Title: At2g42690 (Phospholipase A1-IIdelta), Arabidopsis thaliana

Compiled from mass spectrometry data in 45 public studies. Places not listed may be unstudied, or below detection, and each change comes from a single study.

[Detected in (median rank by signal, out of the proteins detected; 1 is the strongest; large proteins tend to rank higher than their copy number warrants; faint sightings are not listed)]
* leaf epidermis	#690 of 3700 (1 study)
* shoot	#780 of 4400 (5 studies, 620 to 1400)
* rosette	#750 of 3800 (3 studies, 640 to 1700)
* leaf epidermis (Arabidopsis thaliana with Fusarium graminearum)	#900 of 3600 (1 study)
* leaf	#850 of 2600 (14 studies, middle half 630 to 1200)
* cultured cells	#1300 of 3500 (1 study)
* whole plant	#1500 of 4600 (5 studies, 550 to 3300)
* seedling	#1600 of 4700 (15 studies, middle half 990 to 2000)
* seedling (Arabidopsis thaliana with Actinacidiphila bryophytorum)	#1600 of 2400 (1 study)
* seedling (Arabidopsis thaliana with Actinacidiphila cocklensis)	#1600 of 2400 (1 study)
* root	#3300 of 7300 (2 studies, 2800 to 3800)

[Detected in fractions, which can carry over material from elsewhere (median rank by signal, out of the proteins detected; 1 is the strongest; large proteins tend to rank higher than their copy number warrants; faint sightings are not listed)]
* leaf, membranes	#270 of 1500 (1 study)

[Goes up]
* combined high light and chilling stress (72 h) vs control conditions, in Col-0, in rosette leaves of Arabidopsis thaliana Col-0 plants: 1.6-fold (n=3)
* 20 mM H2O2 (30 min) vs water control, in rosettes of three-week-old Arabidopsis thaliana Col-0 plants: 9.8-fold (n=5)
* 72 h white light vs 0 h (etiolated), in whole seedlings of Arabidopsis thaliana Col-0 grown 3 days in the dark: 3.8-fold (n=3)
* 96 h white light vs 0 h (etiolated), in whole seedlings of Arabidopsis thaliana Col-0 grown 3 days in the dark: 4.4-fold (n=3)
* light-grown vs dark-grown, in Arabidopsis thaliana cell suspension cultures: 7.7-fold (n=4)
* carbon starvation vs control with carbon, in atg5 knockout, in Arabidopsis thaliana plants: 1.6-fold (n=4)

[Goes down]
* phosphate vs phosphate-starved, in Arabidopsis thaliana suspension cell cultures: 3.4-fold (n=4)
* phosphite vs phosphate-starved, in Arabidopsis thaliana suspension cell cultures: 2-fold (n=4)
* phosphate vs phosphite, in Arabidopsis thaliana suspension cell cultures: 1.7-fold (n=4)
* 48 h phosphate resupply vs continued phosphate starvation, in roots of Arabidopsis thaliana seedlings: 2.2-fold (n=4)
* lincomycin vs untreated, in Col-0, in 6-day-old Arabidopsis thaliana Col-0 seedlings: 17-fold (n=3)
* nitrogen starvation vs control with nitrogen, in Arabidopsis thaliana Col-0 plants: 3.1-fold (n=4)
* nitrogen starvation vs control with nitrogen, in atg5 knockout, in Arabidopsis thaliana plants: 2-fold (n=4)
* nitrogen starvation vs control with nitrogen, in atg7 knockout, in Arabidopsis thaliana plants: 1.8-fold (n=4)

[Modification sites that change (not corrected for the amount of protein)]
* S180 phosphorylation (Q9SJI7): phosphate vs phosphate-starved, in Arabidopsis thaliana suspension cell cultures: 4.9-fold lower (n=4)
* S180 phosphorylation (Q9SJI7): phosphite vs phosphate-starved, in Arabidopsis thaliana suspension cell cultures: 3.3-fold lower (n=3)
* T174 phosphorylation (Q9SJI7): phosphate vs phosphate-starved, in Arabidopsis thaliana suspension cell cultures: 4.6-fold lower (n=4)
* T174 phosphorylation (Q9SJI7): phosphite vs phosphate-starved, in Arabidopsis thaliana suspension cell cultures: 3.8-fold lower (n=3)